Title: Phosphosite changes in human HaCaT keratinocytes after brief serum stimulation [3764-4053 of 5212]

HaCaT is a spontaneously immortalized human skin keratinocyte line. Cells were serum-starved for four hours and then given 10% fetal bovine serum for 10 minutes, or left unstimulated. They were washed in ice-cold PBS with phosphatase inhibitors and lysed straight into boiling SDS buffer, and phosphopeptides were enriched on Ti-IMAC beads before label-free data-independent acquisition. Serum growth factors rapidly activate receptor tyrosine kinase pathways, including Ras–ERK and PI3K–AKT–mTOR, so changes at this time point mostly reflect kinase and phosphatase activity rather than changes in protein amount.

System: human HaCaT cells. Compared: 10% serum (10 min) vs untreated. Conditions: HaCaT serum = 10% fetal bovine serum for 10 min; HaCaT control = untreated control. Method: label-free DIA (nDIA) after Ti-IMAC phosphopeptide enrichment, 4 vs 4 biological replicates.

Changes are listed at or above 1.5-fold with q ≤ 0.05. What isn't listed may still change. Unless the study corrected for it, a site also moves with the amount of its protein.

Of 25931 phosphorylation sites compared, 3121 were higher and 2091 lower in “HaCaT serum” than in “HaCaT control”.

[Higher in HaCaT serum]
- PIK3C2A S329 (Phosphatidylinositol 4-phosphate 3-kinase C2 domain-containing subunit alpha) [O00443]; 3.3-fold, q=0.004
- AKAP13 T2467 (A-kinase anchor protein 13) [Q12802]; 3.3-fold, q=0.03
- DTL S485 (Denticleless protein homolog) [Q9NZJ0]; 3.3-fold, q=0.007
- NUP214 S1023 (Nuclear pore complex protein Nup214) [P35658]; 3.3-fold, q=6e-05
- ARHGEF2 T679 (Rho guanine nucleotide exchange factor 2) [Q92974]; 3.3-fold, q=0.04
- DIDO1 S1456 (Death-inducer obliterator 1) [Q9BTC0]; 3.3-fold, q=9e-06
- ATF7 T53 (Cyclic AMP-dependent transcription factor ATF-7) [P17544]; 3.3-fold, q=3e-05
- VPS13D S1765 (Intermembrane lipid transfer protein VPS13D) [Q5THJ4]; 3.3-fold, q=0.02
- HSPA4 T230 (Heat shock 70 kDa protein 4) [P34932]; 3.3-fold, q=0.03
- NOL8 S930 (Nucleolar protein 8) [Q76FK4]; 3.3-fold, q=0.004
- KIAA1671 S1441 (Uncharacterized protein KIAA1671) [Q9BY89]; 3.3-fold, q=0.002
- PDZD2 S568 (PDZ domain-containing protein 2) [O15018]; 3.3-fold, q=0.001
- ARHGAP5 S1173 (Rho GTPase-activating protein 5) [Q13017]; 3.3-fold, q=0.02
- AHNAK T651 (Neuroblast differentiation-associated protein AHNAK) [Q09666]; 3.2-fold, q=0.001
- PFKFB2 S483 (6-phosphofructo-2-kinase/fructose-2,6-bisphosphatase 2) [O60825]; 3.2-fold, q=3e-05
- MEX3C S545 (RNA-binding E3 ubiquitin-protein ligase MEX3C) [Q5U5Q3]; 3.2-fold, q=0.004
- TAB2 S450 (TGF-beta-activated kinase 1 and MAP3K7-binding protein 2) [Q9NYJ8]; 3.2-fold, q=0.003
- CCNY S25 (Cyclin-Y) [Q8ND76]; 3.2-fold, q=0.02
- NCOR1 S509 (Nuclear receptor corepressor 1) [O75376]; 3.2-fold, q=0.03
- TPD52L1 S86 (Tumor protein D53) [Q16890]; 3.2-fold, q=0.0008
- PARN S557 (Poly(A)-specific ribonuclease PARN) [O95453]; 3.2-fold, q=7e-05
- STIM2 S626 (Stromal interaction molecule 2) [Q9P246]; 3.2-fold, q=0.0006
- FAT1 S4272 (Protocadherin Fat 1) [Q14517]; 3.2-fold, q=0.006
- ARAP1 S1419 (Arf-GAP with Rho-GAP domain, ANK repeat and PH domain-containing protein 1) [Q96P48]; 3.2-fold, q=0.001
- SASH1 T1030 (SAM and SH3 domain-containing protein 1) [O94885]; 3.2-fold, q=0.006
- PXN S137 (Paxillin) [P49023]; 3.2-fold, q=0.0005
- RRN3 S44 (RNA polymerase I-specific transcription initiation factor RRN3) [Q9NYV6]; 3.2-fold, q=0.05
- INTS14 S387 (Integrator complex subunit 14) [Q96SY0]; 3.2-fold, q=0.02
- SLK S340 (STE20-like serine/threonine-protein kinase) [Q9H2G2]; 3.2-fold, q=0.03
- HDAC5 S661 (Histone deacetylase 5) [Q9UQL6]; 3.2-fold, q=0.002
- NUAK1 S455 (NUAK family SNF1-like kinase 1) [O60285]; 3.2-fold, q=0.03
- LARP1 T376 (La-related protein 1) [Q6PKG0]; 3.2-fold, q=0.02
- FLG S790 (Filaggrin) [P20930]; 3.2-fold, q=0.001
- C2orf74 S146 (Uncharacterized protein C2orf74) [A8MZ97]; 3.2-fold, q=0.04
- LARP7 S300 (La-related protein 7) [Q4G0J3]; 3.2-fold, q=0.0008
- CDC73 S212 (Parafibromin) [Q6P1J9]; 3.2-fold, q=0.01
- FLG S1764 (Filaggrin) [P20930]; 3.2-fold, q=5e-05
- CNOT2 S157 (CCR4-NOT transcription complex subunit 2) [Q9NZN8]; 3.2-fold, q=0.002
- C6orf47 S90 (Uncharacterized protein C6orf47) [O95873]; 3.2-fold, q=0.01
- TICRR S1045 (Treslin) [Q7Z2Z1]; 3.2-fold, q=0.05
- ARHGEF19 S197 (Rho guanine nucleotide exchange factor 19) [Q8IW93]; 3.2-fold, q=0.008
- ZC3H7B T224 (Zinc finger CCCH domain-containing protein 7B) [Q9UGR2]; 3.2-fold, q=0.03
- BTAF1 S261 (TATA-binding protein-associated factor 172) [O14981]; 3.2-fold, q=0.05
- ZBTB9 S13 (Zinc finger and BTB domain-containing protein 9) [Q96C00]; 3.2-fold, q=0.04
- SPATC1L S237 (Speriolin-like protein) [Q9H0A9]; 3.2-fold, q=0.002
- SNTB2 S222 (Beta-2-syntrophin) [Q13425]; 3.2-fold, q=5e-05
- PACS2 S416 (Phosphofurin acidic cluster sorting protein 2) [Q86VP3]; 3.2-fold, q=0.001
- TGS1 S96 (Trimethylguanosine synthase) [Q96RS0]; 3.2-fold, q=0.05
- MTUS2 S1340 (Microtubule-associated tumor suppressor candidate 2) [Q5JR59]; 3.2-fold, q=2e-05
- HPS4 S272 (BLOC-3 complex member HPS4) [Q9NQG7]; 3.2-fold, q=0.02
- CHAMP1 S572 (Chromosome alignment-maintaining phosphoprotein 1) [Q96JM3]; 3.2-fold, q=0.02
- TRIM28 S501 (Transcription intermediary factor 1-beta) [Q13263]; 3.2-fold, q=8e-05
- TPD52L2 S96 (Tumor protein D54) [O43399]; 3.2-fold, q=5e-05
- ADGRL2 S1334 (Adhesion G protein-coupled receptor L2) [O95490]; 3.2-fold, q=0.05
- NEMF S831 (Ribosome quality control complex subunit NEMF) [O60524]; 3.2-fold, q=0.009
- OPTN S513 (Optineurin) [Q96CV9]; 3.2-fold, q=0.004
- STOX1 S864 (Storkhead-box protein 1) [Q6ZVD7]; 3.2-fold, q=0.01
- MAPKAPK5 S354 (MAP kinase-activated protein kinase 5) [Q8IW41]; 3.2-fold, q=0.02
- ZNF106 S1057 (Zinc finger protein 106) [Q9H2Y7]; 3.2-fold, q=0.04
- DNMT1 S143 (DNA (cytosine-5)-methyltransferase 1) [P26358]; 3.2-fold, q=0.0003
- PARD3 S809 (Partitioning defective 3 homolog) [Q8TEW0]; 3.2-fold, q=0.04
- FLG S2413 (Filaggrin) [P20930]; 3.2-fold, q=4e-05
- PRRC2B S416 (Protein PRRC2B) [Q5JSZ5]; 3.2-fold, q=4e-05
- SUN1 S138 (SUN domain-containing protein 1) [O94901]; 3.2-fold, q=0.02
- ZFP36L2 S490 (mRNA decay activator protein ZFP36L2) [P47974]; 3.2-fold, q=0.01
- CAST S440 (Calpastatin) [P20810]; 3.2-fold, q=0.0004
- ANLN S339 (Anillin) [Q9NQW6]; 3.1-fold, q=0.001
- RNF31 S466 (E3 ubiquitin-protein ligase RNF31) [Q96EP0]; 3.1-fold, q=7e-05
- CARMIL1 S1280 (F-actin-uncapping protein LRRC16A) [Q5VZK9]; 3.1-fold, q=0.03
- RBM14 Y237 (RNA-binding protein 14) [Q96PK6]; 3.1-fold, q=0.04
- OPTN S342 (Optineurin) [Q96CV9]; 3.1-fold, q=0.0009
- CABLES1 T415 (CDK5 and ABL1 enzyme substrate 1) [Q8TDN4]; 3.1-fold, q=0.0003
- AHNAK S5780 (Neuroblast differentiation-associated protein AHNAK) [Q09666]; 3.1-fold, q=0.01
- NELFE S51 (Negative elongation factor E) [P18615]; 3.1-fold, q=0.0001
- MAST4 S257 (Microtubule-associated serine/threonine-protein kinase 4) [O15021]; 3.1-fold, q=0.003
- JUND S90 (Transcription factor JunD) [P17535]; 3.1-fold, q=0.003
- PPM1G S517 (Protein phosphatase 1G) [O15355]; 3.1-fold, q=0.02
- ASB3 S35 (Ankyrin repeat and SOCS box protein 3) [Q9Y575]; 3.1-fold, q=0.05
- NUP50 S221 (Nuclear pore complex protein Nup50) [Q9UKX7]; 3.1-fold, q=9e-06
- RIPK1 S330 (Receptor-interacting serine/threonine-protein kinase 1) [Q13546]; 3.1-fold, q=0.03
- PICALM S315 (Phosphatidylinositol-binding clathrin assembly protein) [Q13492]; 3.1-fold, q=0.0009
- GIGYF2 S201 (GRB10-interacting GYF protein 2) [Q6Y7W6]; 3.1-fold, q=0.02
- RNF31 S383 (E3 ubiquitin-protein ligase RNF31) [Q96EP0]; 3.1-fold, q=0.008
- UCHL3 S161 (Ubiquitin carboxyl-terminal hydrolase isozyme L3) [P15374]; 3.1-fold, q=0.05
- PHACTR4 S628 (Phosphatase and actin regulator 4) [Q8IZ21]; 3.1-fold, q=0.0002
- RAF1 S233 (RAF proto-oncogene serine/threonine-protein kinase) [P04049]; 3.1-fold, q=0.0002
- ZNF280D S104 (Zinc finger protein 280D) [Q6N043]; 3.1-fold, q=6e-05
- PLEKHF2 S226 (Pleckstrin homology domain-containing family F member 2) [Q9H8W4]; 3.1-fold, q=0.0004
- NHSL3 S906 (NHS-like protein 3) [Q9P206]; 3.1-fold, q=0.0003
- ASH1L S1649 (Histone-lysine N-methyltransferase ASH1L) [Q9NR48]; 3.1-fold, q=0.01
- MISP S400 (Mitotic interactor and substrate of PLK1) [Q8IVT2]; 3.1-fold, q=0.0002
- RETREG3 T10 (Reticulophagy regulator 3) [Q86VR2]; 3.1-fold, q=2e-05
- DIDO1 S1522 (Death-inducer obliterator 1) [Q9BTC0]; 3.1-fold, q=0.006
- SP100 S171 (Nuclear autoantigen Sp-100) [P23497]; 3.1-fold, q=0.001
- RAPGEF5 S225 (Rap guanine nucleotide exchange factor 5) [Q92565]; 3.1-fold, q=0.002
- ARHGEF26 S422 (Rho guanine nucleotide exchange factor 26) [Q96DR7]; 3.1-fold, q=0.007
- SGO2 S1085 (Shugoshin 2) [Q562F6]; 3.1-fold, q=0.004
- MFAP1 S94 (Microfibrillar-associated protein 1) [P55081]; 3.1-fold, q=0.03
- SARG S339 (Specifically androgen-regulated gene protein) [Q9BW04]; 3.1-fold, q=0.008
- CTIF S299 (CBP80/20-dependent translation initiation factor) [O43310]; 3.1-fold, q=0.04
- DNMBP S1351 (Dynamin-binding protein) [Q6XZF7]; 3.1-fold, q=0.02
- HECTD1 T1760 (E3 ubiquitin-protein ligase HECTD1) [Q9ULT8]; 3.1-fold, q=0.004
- SERBP1 S330 (SERPINE1 mRNA-binding protein 1) [Q8NC51]; 3.1-fold, q=0.0002
- ARL6IP4 S182 (ADP-ribosylation factor-like protein 6-interacting protein 4) [Q66PJ3]; 3.1-fold, q=0.05
- SPECC1L S887 (Cytospin-A) [Q69YQ0]; 3.1-fold, q=0.0004
- KNL1 S1039 (Outer kinetochore KNL1 complex subunit KNL1) [Q8NG31]; 3.1-fold, q=0.02
- MEN1 S487 (Menin) [O00255]; 3.1-fold, q=0.003
- MAST4 T321 (Microtubule-associated serine/threonine-protein kinase 4) [O15021]; 3.1-fold, q=0.04
- MYO5B S1644 (Unconventional myosin-Vb) [Q9ULV0]; 3.1-fold, q=6e-05
- PRKD3 S216 (Serine/threonine-protein kinase D3) [O94806]; 3.1-fold, q=0.001
- TNKS1BP1 S446 (182 kDa tankyrase-1-binding protein) [Q9C0C2]; 3.1-fold, q=0.04
- CENPF S834 (Centromere protein F) [P49454]; 3.1-fold, q=0.002
- CTPS1 S562 (CTP synthase 1) [P17812]; 3.1-fold, q=0.04
- TNFRSF21 S541 (Tumor necrosis factor receptor superfamily member 21) [O75509]; 3.1-fold, q=0.0001
- NUMB S361 (Protein numb homolog) [P49757]; 3-fold, q=3e-05
- STXBP5 S692 (Syntaxin-binding protein 5) [Q5T5C0]; 3-fold, q=0.0004
- NUP153 S343 (Nuclear pore complex protein Nup153) [P49790]; 3-fold, q=0.0003
- PPIP5K1 S1073 (Inositol hexakisphosphate and diphosphoinositol-pentakisphosphate kinase 1) [Q6PFW1]; 3-fold, q=0.004
- GRAMD2B S296 (GRAM domain-containing protein 2B) [Q96HH9]; 3-fold, q=0.03
- PDE4DIP T2343 (Myomegalin) [Q5VU43]; 3-fold, q=0.008
- FLG S3385 (Filaggrin) [P20930]; 3-fold, q=8e-05
- AHNAK S1068 (Neuroblast differentiation-associated protein AHNAK) [Q09666]; 3-fold, q=0.0003
- BAD S118 (Bcl2-associated agonist of cell death) [Q92934]; 3-fold, q=0.0002
- CLASP2 S1029 (CLIP-associating protein 2) [O75122]; 3-fold, q=0.02
- HECW2 S415 (E3 ubiquitin-protein ligase HECW2) [Q9P2P5]; 3-fold, q=0.004
- FGD6 S605 (FYVE, RhoGEF and PH domain-containing protein 6) [Q6ZV73]; 3-fold, q=0.0004
- SRGAP1 S940 (SLIT-ROBO Rho GTPase-activating protein 1) [Q7Z6B7]; 3-fold, q=0.007
- RPS5 S52 (Small ribosomal subunit protein uS7) [P46782]; 3-fold, q=0.05
- ARFGAP2 S368 (ADP-ribosylation factor GTPase-activating protein 2) [Q8N6H7]; 3-fold, q=8e-05
- ACTN4 S191 (Alpha-actinin-4) [O43707]; 3-fold, q=0.04
- PRRC2A S2036 (Protein PRRC2A) [P48634]; 3-fold, q=0.02
- CTTN Y334 (Src substrate cortactin) [Q14247]; 3-fold, q=0.008
- ARFGEF3 S2097 (Brefeldin A-inhibited guanine nucleotide-exchange protein 3) [Q5TH69]; 3-fold, q=0.0001
- DMXL1 S1896 (DmX-like protein 1) [Q9Y485]; 3-fold, q=0.0005
- MKI67 S3041 (Proliferation marker protein Ki-67) [P46013]; 3-fold, q=0.01
- ARFGEF1 S1555 (Brefeldin A-inhibited guanine nucleotide-exchange protein 1) [Q9Y6D6]; 3-fold, q=0.02
- BAIAP2 S336 (BAR/IMD domain-containing adapter protein 2) [Q9UQB8]; 3-fold, q=0.0002
- LASP1 S61 (LIM and SH3 domain protein 1) [Q14847]; 3-fold, q=0.002
- ANXA2 S12 (Annexin A2) [P07355]; 3-fold, q=0.0003
- SLF2 S653 (SMC5-SMC6 complex localization factor protein 2) [Q8IX21]; 3-fold, q=0.005
- NEDD4L S475 (E3 ubiquitin-protein ligase NEDD4-like) [Q96PU5]; 3-fold, q=6e-05
- MKI67 T1764 (Proliferation marker protein Ki-67) [P46013]; 3-fold, q=0.02
- CABLES2 S105 (CDK5 and ABL1 enzyme substrate 2) [Q9BTV7]; 3-fold, q=0.0009
- NEDD1 S411 (Protein NEDD1) [Q8NHV4]; 3-fold, q=0.03
- WRNIP1 S75 (ATPase WRNIP1) [Q96S55]; 3-fold, q=3e-05

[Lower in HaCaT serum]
- ERBIN S794 (Erbin) [Q96RT1]; 1.7-fold, q=0.01
- GRIP1 S433 (Glutamate receptor-interacting protein 1) [Q9Y3R0]; 1.7-fold, q=0.005
- JMJD1C S943 (Probable JmjC domain-containing histone demethylation protein 2C) [Q15652]; 1.7-fold, q=0.02
- PLEKHA7 S631 (Pleckstrin homology domain-containing family A member 7) [Q6IQ23]; 1.7-fold, q=0.01
- CTNND1 T916 (Catenin delta-1) [O60716]; 1.7-fold, q=0.004
- UBTD1 S164 (Ubiquitin domain-containing protein 1) [Q9HAC8]; 1.7-fold, q=0.02
- LIMCH1 S297 (LIM and calponin homology domains-containing protein 1) [Q9UPQ0]; 1.7-fold, q=0.04
- PPL S14 (Periplakin) [O60437]; 1.7-fold, q=0.0008
- SUPT7L S323 (STAGA complex 65 subunit gamma) [O94864]; 1.7-fold, q=0.05
- RANBP2 S1835 (E3 SUMO-protein ligase RanBP2) [P49792]; 1.7-fold, q=0.05
- GAS2L1 T334 (GAS2-like protein 1) [Q99501]; 1.7-fold, q=0.03
- TRMT1 S625 (tRNA (guanine(26)-N(2))-dimethyltransferase) [Q9NXH9]; 1.7-fold, q=0.03
- MAP7 S335 (Ensconsin) [Q14244]; 1.7-fold, q=0.003
- EPN1 T470 (Epsin-1) [Q9Y6I3]; 1.7-fold, q=0.001
- APC S2129 (Adenomatous polyposis coli protein) [P25054]; 1.7-fold, q=0.03
- FAM83H S785 (Protein FAM83H) [Q6ZRV2]; 1.7-fold, q=0.0003
- IQGAP3 T1415 (Ras GTPase-activating-like protein IQGAP3) [Q86VI3]; 1.7-fold, q=0.03
- ICE1 S960 (Little elongation complex subunit 1) [Q9Y2F5]; 1.7-fold, q=0.008
- AXIN1 T481 (Axin-1) [O15169]; 1.7-fold, q=0.04
- AHNAK S5577 (Neuroblast differentiation-associated protein AHNAK) [Q09666]; 1.7-fold, q=0.01
- SCRIB S1541 (Protein scribble homolog) [Q14160]; 1.7-fold, q=0.04
- ZDHHC18 S19 (Palmitoyltransferase ZDHHC18) [Q9NUE0]; 1.7-fold, q=0.002
- PCBP2 S189 (Poly(rC)-binding protein 2) [Q15366]; 1.7-fold, q=0.0002
- UBAP2L T425 (Ubiquitin-associated protein 2-like) [Q14157]; 1.7-fold, q=0.03
- AXIN1 S77 (Axin-1) [O15169]; 1.7-fold, q=0.04
- DBNL S275 (Drebrin-like protein) [Q9UJU6]; 1.7-fold, q=0.001
- STIM1 S519 (Stromal interaction molecule 1) [Q13586]; 1.7-fold, q=0.005
- ATXN2 S728 (Ataxin-2) [Q99700]; 1.7-fold, q=0.0005
- PARD3 S728 (Partitioning defective 3 homolog) [Q8TEW0]; 1.7-fold, q=0.03
- CGN S276 (Cingulin) [Q9P2M7]; 1.7-fold, q=0.02
- TNKS1BP1 S14 (182 kDa tankyrase-1-binding protein) [Q9C0C2]; 1.7-fold, q=0.003
- ABCC5 T513 (ATP-binding cassette sub-family C member 5) [O15440]; 1.7-fold, q=0.04
- RANBP2 T1396 (E3 SUMO-protein ligase RanBP2) [P49792]; 1.7-fold, q=0.002
- TNRC18 S611 (Trinucleotide repeat-containing gene 18 protein) [O15417]; 1.7-fold, q=0.01
- SYNRG S919 (Synergin gamma) [Q9UMZ2]; 1.7-fold, q=0.02
- DBNL S232 (Drebrin-like protein) [Q9UJU6]; 1.7-fold, q=0.01
- TSC1 S505 (Hamartin) [Q92574]; 1.7-fold, q=0.003
- SF3B2 S309 (Splicing factor 3B subunit 2) [Q13435]; 1.7-fold, q=0.004
- ATXN2L S391 (Ataxin-2-like protein) [Q8WWM7]; 1.7-fold, q=0.002
- CEP350 S258 (Centrosome-associated protein 350) [Q5VT06]; 1.7-fold, q=0.05
- RRP1B S458 (Ribosomal RNA processing protein 1 homolog B) [Q14684]; 1.7-fold, q=0.01
- RRP1B T728 (Ribosomal RNA processing protein 1 homolog B) [Q14684]; 1.7-fold, q=0.05
- ARHGEF10 S1287 (Rho guanine nucleotide exchange factor 10) [O15013]; 1.7-fold, q=0.02
- RASSF7 T129 (Ras association domain-containing protein 7) [Q02833]; 1.7-fold, q=0.03
- HOMER3 S256 (Homer protein homolog 3) [Q9NSC5]; 1.6-fold, q=0.001
- FAM120A S1023 (Constitutive coactivator of PPAR-gamma-like protein 1) [Q9NZB2]; 1.6-fold, q=0.004
- SARG S565 (Specifically androgen-regulated gene protein) [Q9BW04]; 1.6-fold, q=0.03
- FKBP15 S1114 (FK506-binding protein 15) [Q5T1M5]; 1.6-fold, q=0.05
- SARG S519 (Specifically androgen-regulated gene protein) [Q9BW04]; 1.6-fold, q=0.02
- AHNAK2 S4472 (Protein AHNAK2) [Q8IVF2]; 1.6-fold, q=0.05
- TAB3 S385 (TGF-beta-activated kinase 1 and MAP3K7-binding protein 3) [Q8N5C8]; 1.6-fold, q=0.01
- GAB2 S623 (GRB2-associated-binding protein 2) [Q9UQC2]; 1.6-fold, q=0.02
- AHCTF1 T1808 (Protein ELYS) [Q8WYP5]; 1.6-fold, q=0.02
- RPRD2 S485 (Regulation of nuclear pre-mRNA domain-containing protein 2) [Q5VT52]; 1.6-fold, q=0.02
- IGSF9 S809 (Protein turtle homolog A) [Q9P2J2]; 1.6-fold, q=0.03
- PLEKHG3 S1217 (Pleckstrin homology domain-containing family G member 3) [A1L390]; 1.6-fold, q=0.04
- AMOTL2 S50 (Angiomotin-like protein 2) [Q9Y2J4]; 1.6-fold, q=0.0006
- NCOR2 T1455 (Nuclear receptor corepressor 2) [Q9Y618]; 1.6-fold, q=0.04
- PPFIBP1 S601 (Liprin-beta-1) [Q86W92]; 1.6-fold, q=0.002
- PAXX S152 (Protein PAXX) [Q9BUH6]; 1.6-fold, q=0.0005
- GRK2 S670 (Beta-adrenergic receptor kinase 1) [P25098]; 1.6-fold, q=0.05
- ATXN2L S684 (Ataxin-2-like protein) [Q8WWM7]; 1.6-fold, q=0.0003
- COBLL1 T260 (Cordon-bleu protein-like 1) [Q53SF7]; 1.6-fold, q=0.002
- WEE1 S139 (Wee1-like protein kinase) [P30291]; 1.6-fold, q=0.01
- PTPRU S853 (Receptor-type tyrosine-protein phosphatase U) [Q92729]; 1.6-fold, q=0.002
- COBLL1 T5 (Cordon-bleu protein-like 1) [Q53SF7]; 1.6-fold, q=0.05
- EPB41L1 T686 (Band 4.1-like protein 1) [Q9H4G0]; 1.6-fold, q=0.006
- MINK1 S778 (Misshapen-like kinase 1) [Q8N4C8]; 1.6-fold, q=0.04
- CTNND1 S920 (Catenin delta-1) [O60716]; 1.6-fold, q=0.0006
- SCRIB S1309 (Protein scribble homolog) [Q14160]; 1.6-fold, q=0.03
- ZYX S267 (Zyxin) [Q15942]; 1.6-fold, q=0.02
- MFF S155 (Mitochondrial fission factor) [Q9GZY8]; 1.6-fold, q=0.01
- APC S2260 (Adenomatous polyposis coli protein) [P25054]; 1.6-fold, q=0.05
- TGFB1I1 S68 (Transforming growth factor beta-1-induced transcript 1 protein) [O43294]; 1.6-fold, q=0.03
- DLG5 S841 (Disks large homolog 5) [Q8TDM6]; 1.6-fold, q=0.006
- PAK4 S291 (Serine/threonine-protein kinase PAK 4) [O96013]; 1.6-fold, q=0.005
- CTNND1 S171 (Catenin delta-1) [O60716]; 1.6-fold, q=0.002
- KTN1 T153 (Kinectin) [Q86UP2]; 1.6-fold, q=0.03
- SIPA1L1 S1568 (Signal-induced proliferation-associated 1-like protein 1) [O43166]; 1.6-fold, q=0.01
- PRC1 T481 (Protein regulator of cytokinesis 1) [O43663]; 1.6-fold, q=0.007
- INCENP T239 (Inner centromere protein) [Q9NQS7]; 1.6-fold, q=0.006
- CARHSP1 S26 (Calcium-regulated heat-stable protein 1) [Q9Y2V2]; 1.6-fold, q=0.002
- ALPP S114 (Alkaline phosphatase, placental type) [P05187]; 1.6-fold, q=0.04
- TACC2 S2436 (Transforming acidic coiled-coil-containing protein 2) [O95359]; 1.6-fold, q=0.02
- TJP1 S329 (Tight junction protein 1) [Q07157]; 1.6-fold, q=0.05
- NF1 S2515 (Neurofibromin) [P21359]; 1.6-fold, q=0.0002
- JAG1 S1210 (Protein jagged-1) [P78504]; 1.6-fold, q=0.04
- MAML1 S303 (Mastermind-like protein 1) [Q92585]; 1.6-fold, q=0.04
- SDCBP S6 (Syntenin-1) [O00560]; 1.6-fold, q=0.006
- NUP214 S430 (Nuclear pore complex protein Nup214) [P35658]; 1.6-fold, q=0.001
- NFRKB S1022 (Nuclear factor related to kappa-B-binding protein) [Q6P4R8]; 1.6-fold, q=0.05
- KAT7 S57 (Histone acetyltransferase KAT7) [O95251]; 1.6-fold, q=0.0006
- TJP2 S966 (Tight junction protein 2) [Q9UDY2]; 1.6-fold, q=0.002
- CEP89 S50 (Centrosomal protein of 89 kDa) [Q96ST8]; 1.6-fold, q=0.03
- FAM234A S21 (Protein FAM234A) [Q9H0X4]; 1.6-fold, q=0.007
- CDC20 T70 (Cell division cycle protein 20 homolog) [Q12834]; 1.6-fold, q=0.02
- FAM83H S716 (Protein FAM83H) [Q6ZRV2]; 1.6-fold, q=0.03
- NHSL3 S342 (NHS-like protein 3) [Q9P206]; 1.6-fold, q=0.0009
- STK11IP S404 (Serine/threonine-protein kinase 11-interacting protein) [Q8N1F8]; 1.6-fold, q=0.02
- SUCO S1226 (SUN domain-containing ossification factor) [Q9UBS9]; 1.6-fold, q=0.004
- CAMSAP1 S431 (Calmodulin-regulated spectrin-associated protein 1) [Q5T5Y3]; 1.6-fold, q=0.01
- SORBS3 S545 (Vinexin) [O60504]; 1.6-fold, q=0.003
- CCDC9B S193 (Coiled-coil domain-containing protein 9B) [Q6ZUT6]; 1.6-fold, q=0.003
- TBC1D2B S316 (TBC1 domain family member 2B) [Q9UPU7]; 1.6-fold, q=0.03
- FAS S333 (Tumor necrosis factor receptor superfamily member 6) [P25445]; 1.6-fold, q=0.02
- MEF2C S222 (Myocyte-specific enhancer factor 2C) [Q06413]; 1.6-fold, q=0.0003
- NUMA1 T2055 (Nuclear mitotic apparatus protein 1) [Q14980]; 1.6-fold, q=0.004
- CAMSAP1 S563 (Calmodulin-regulated spectrin-associated protein 1) [Q5T5Y3]; 1.6-fold, q=0.0004
- PNN S381 (Pinin) [Q9H307]; 1.6-fold, q=0.03
- PTPN12 S449 (Tyrosine-protein phosphatase non-receptor type 12) [Q05209]; 1.6-fold, q=0.01
- OSBPL10 S507 (Oxysterol-binding protein-related protein 10) [Q9BXB5]; 1.6-fold, q=0.04
- EIF4G1 S1092 (Eukaryotic translation initiation factor 4 gamma 1) [Q04637]; 1.6-fold, q=0.009
- BTBD7 S1119 (BTB/POZ domain-containing protein 7) [Q9P203]; 1.6-fold, q=0.02
- PHF12 S131 (PHD finger protein 12) [Q96QT6]; 1.6-fold, q=0.03
- ITGB4 S1791 (Integrin beta-4) [P16144]; 1.6-fold, q=0.02
- TRIM29 S540 (Tripartite motif-containing protein 29) [Q14134]; 1.6-fold, q=0.03
- SPAG1 S418 (Sperm-associated antigen 1) [Q07617]; 1.6-fold, q=0.01
- PLEKHA5 S382 (Pleckstrin homology domain-containing family A member 5) [Q9HAU0]; 1.6-fold, q=0.002
- LMO7 S1197 (LIM domain only protein 7) [Q8WWI1]; 1.6-fold, q=0.01
- MED24 S873 (Mediator of RNA polymerase II transcription subunit 24) [O75448]; 1.6-fold, q=0.02
- DYNC1LI2 S446 (Cytoplasmic dynein 1 light intermediate chain 2) [O43237]; 1.6-fold, q=0.002
- CTNNB1 S45 (Catenin beta-1) [P35222]; 1.6-fold, q=0.002
- EEF2 T57 (Elongation factor 2) [P13639]; 1.6-fold, q=0.01
- DCP2 S284 (m7GpppN-mRNA hydrolase) [Q8IU60]; 1.6-fold, q=0.02
- MAP3K20 S593 (Mitogen-activated protein kinase kinase kinase 20) [Q9NYL2]; 1.6-fold, q=0.0008
- RALGPS2 S308 (Ras-specific guanine nucleotide-releasing factor RalGPS2) [Q86X27]; 1.6-fold, q=0.0004
- MED1 S1536 (Mediator of RNA polymerase II transcription subunit 1) [Q15648]; 1.6-fold, q=0.001
- TACC2 S2557 (Transforming acidic coiled-coil-containing protein 2) [O95359]; 1.6-fold, q=0.002
- SYMPK S510 (Symplekin) [Q92797]; 1.6-fold, q=0.04
- SVIL S549 (Supervillin) [O95425]; 1.6-fold, q=0.02
- AAK1 S731 (AP2-associated protein kinase 1) [Q2M2I8]; 1.6-fold, q=0.008
- PITPNM1 S621 (Membrane-associated phosphatidylinositol transfer protein 1) [O00562]; 1.6-fold, q=0.006
- SH3BP4 S296 (SH3 domain-binding protein 4) [Q9P0V3]; 1.6-fold, q=0.05
- MAP3K20 S727 (Mitogen-activated protein kinase kinase kinase 20) [Q9NYL2]; 1.6-fold, q=0.001
- GIGYF1 S538 (GRB10-interacting GYF protein 1) [O75420]; 1.6-fold, q=0.04
- DYRK2 S48 (Dual specificity tyrosine-phosphorylation-regulated kinase 2) [Q92630]; 1.6-fold, q=0.04
- EPN3 T495 (Epsin-3) [Q9H201]; 1.6-fold, q=0.002
- ANK1 S1686 (Ankyrin-1) [P16157]; 1.6-fold, q=0.02
- FAM120A S383 (Constitutive coactivator of PPAR-gamma-like protein 1) [Q9NZB2]; 1.6-fold, q=0.004
- MIEF1 S94 (Mitochondrial dynamics protein MIEF1) [Q9NQG6]; 1.6-fold, q=0.002
- AHNAK S1010 (Neuroblast differentiation-associated protein AHNAK) [Q09666]; 1.6-fold, q=0.04
- ASPSCR1 S275 (Tether containing UBX domain for GLUT4) [Q9BZE9]; 1.6-fold, q=0.04
- SYNPO S828 (Synaptopodin) [Q8N3V7]; 1.6-fold, q=0.04
- PKP3 S305 (Plakophilin-3) [Q9Y446]; 1.6-fold, q=0.004
- LAD1 S177 (Ladinin-1) [O00515]; 1.6-fold, q=0.0004